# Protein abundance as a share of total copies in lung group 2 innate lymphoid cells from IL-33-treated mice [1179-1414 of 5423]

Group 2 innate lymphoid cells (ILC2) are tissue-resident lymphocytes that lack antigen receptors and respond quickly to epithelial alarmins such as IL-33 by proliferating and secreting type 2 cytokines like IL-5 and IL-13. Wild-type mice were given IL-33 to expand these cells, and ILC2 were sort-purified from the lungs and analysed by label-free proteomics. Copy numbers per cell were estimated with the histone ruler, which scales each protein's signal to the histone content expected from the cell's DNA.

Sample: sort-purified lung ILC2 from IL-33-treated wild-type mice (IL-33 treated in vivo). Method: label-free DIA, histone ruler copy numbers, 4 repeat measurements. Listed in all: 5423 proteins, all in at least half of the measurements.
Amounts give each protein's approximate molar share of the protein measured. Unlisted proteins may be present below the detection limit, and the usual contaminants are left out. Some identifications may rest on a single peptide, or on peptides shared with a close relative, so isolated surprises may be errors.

Rank,Gene,Amount (ppm)
1179,Isyna1,54
1180,Ide,54
1181,Pgls,54
1182,Ccar2,54
1183,Kpna3,54
1184,Pqbp1,54
1185,Pitpnb,54
1186,Bcas2,53
1187,Cd44,53
1188,Exosc4,53
1189,Aars1,53
1190,Mat2b,53
1191,Ppp3ca,53
1192,Etfdh,53
1193,Nfkb2,53
1194,Pspc1,53
1195,Ada,53
1196,Abcf1,53
1197,Tomm70,52
1198,Srp9,52
1199,Ifi35,52
1200,Wdr5,52
1201,Nucb1,52
1202,Stk10,52
1203,Sptbn1,52
1204,Ptprcap,52
1205,Ppp2r2a,52
1206,Iars1,52
1207,Cdc5l,51
1208,Emb,51
1209,Smarcc1,51
1210,Nt5c3b,51
1211,Upf1,51
1212,Prpsap2,51
1213,Rps6ka1,51
1214,Pfkl,51
1215,Rfc2,51
1216,Drg1,51
1217,Nqo2,51
1218,Ostc,51
1219,Lztfl1,51
1220,Dnm1l,51
1221,Snw1,51
1222,Tpp2,51
1223,Wdr82,51
1224,Por,50
1225,Slc39a8,50
1226,Skic8,50
1227,Rad21,50
1228,Chd4,50
1229,Srp14,50
1230,Gltp,50
1231,Copz1,50
1232,Sdf2l1,50
1233,Arl8a,50
1234,Mob1a,50
1235,Pafah1b2,50
1236,Gimap9,50
1237,Mars1,49
1238,Aimp2,49
1239,Ptpn1,49
1240,Pold2,49
1241,Q9D937,49
1242,Ykt6,49
1243,Sephs1,49
1244,Tbcb,49
1245,Cab39,49
1246,Ehd3,49
1247,Hsd17b4,49
1248,Flii,49
1249,Emd,49
1250,Pck2,49
1251,Myh6,49
1252,Ufm1,49
1253,Diaph1,49
1254,Bcat2,49
1255,Cd82,49
1256,Nipsnap3b,49
1257,Acad9,49
1258,Atp6v1b2,49
1259,Pin4,49
1260,Rab35,49
1261,Ehd1,48
1262,Chtop,48
1263,Ppp6c,48
1264,Vcl,48
1265,Nmral1,48
1266,Smarcd2,48
1267,Chdh,48
1268,Emg1,48
1269,Oxsr1,48
1270,Lpcat3,47
1271,Rprd1b,47
1272,Gdi1,47
1273,Ehd4,47
1274,Mtdh,47
1275,Drg2,47
1276,Lsm3,47
1277,Iqgap2,47
1278,Mtarc2,47
1279,Serpinc1,47
1280,Ap2a1,46
1281,Rhebl1,46
1282,Gnpda1,46
1283,Eno2,46
1284,Snx6,46
1285,Stoml2,46
1286,Ncbp2,46
1287,Nedd8,46
1288,Lypla1,46
1289,Tgtp2/Tgtp1,46
1290,Ppif,46
1291,Mad2l1,45
1292,Mydgf,45
1293,Ensa,45
1294,Q91V76,45
1295,Fam98b,45
1296,Tial1,45
1297,Pfas,45
1298,Eml4,45
1299,Tpr,45
1300,Parvg,45
1301,Creb1,45
1302,Rfc5,45
1303,Get3,45
1304,Tnfaip8l2,45
1305,Mapk14,45
1306,Ndufs7,45
1307,Riox2,45
1308,Pdcl3,45
1309,Naa15,44
1310,Znf207,44
1311,Nudcd2,44
1312,Slc3a2,44
1313,Ddx19a,44
1314,Rela,44
1315,Ilk,44
1316,Cast,44
1317,Tcerg1,44
1318,Pex3,44
1319,Atp6v1a,44
1320,Dock8,44
1321,Seh1l,44
1322,Ap2b1,44
1323,Snx5,43
1324,Arf4,43
1325,Sec23b,43
1326,Stim1,43
1327,Tcof1,43
1328,Plgrkt,43
1329,Ptrh2,43
1330,Hypk,43
1331,Pnkp,43
1332,Polr2h,43
1333,Atad1,43
1334,Psmd5,43
1335,Rbm25,43
1336,Poldip3,43
1337,Pgm2,43
1338,Pura,43
1339,Cnp,43
1340,Exosc2,43
1341,Hcfc1,43
1342,Grk2,43
1343,Gna13,43
1344,Tubb3,43
1345,Stat3,43
1346,Nmt1,42
1347,Smarcb1,42
1348,Pgp,42
1349,Pafah1b3,42
1350,Necap2,42
1351,Lxn,42
1352,Gimap1,42
1353,Nup62,42
1354,Copg1,42
1355,Tfam,42
1356,Ppp1cb,42
1357,Atox1,42
1358,Eny2,42
1359,Exosc3,42
1360,Nmes1,42
1361,Gtf2b,42
1362,Ddx18,42
1363,Comt,42
1364,Ap2s1,42
1365,Pigs,42
1366,Galnt1,41
1367,Usp39,41
1368,Tmem160,41
1369,Baz1b,41
1370,Nudt16l1,41
1371,Mtrex,41
1372,Wdr12,41
1373,Gabpa,41
1374,Eif2a,41
1375,Ctps2,40
1376,Lrrc47,40
1377,Exosc7,40
1378,Smarce1,40
1379,Vav1,40
1380,Uchl3,40
1381,Def6,40
1382,Psmd9,40
1383,Jpt2,40
1384,Dctn3,40
1385,Rassf2,40
1386,Polr2c,40
1387,Lars1,40
1388,Ankrd44,40
1389,Polr2g,39
1390,Gsn,39
1391,Mvp,39
1392,Cdk6,39
1393,Plp2,39
1394,Isoc1,39
1395,Ebna1bp2,39
1396,Lrpprc,39
1397,Selenof,39
1398,Nup155,39
1399,Cpt1a,39
1400,Bin1,39
1401,Pmpca,39
1402,Galm,39
1403,Ctnnbl1,39
1404,Nipsnap1,39
1405,Hnrnph2,39
1406,Rfc3,39
1407,Rae1,39
1408,Crlf3,38
1409,Npepps,38
1410,Git2,38
1411,Ppp4c,38
1412,Prmt5,38
1413,Prps2,38
1414,Q6PIU9,38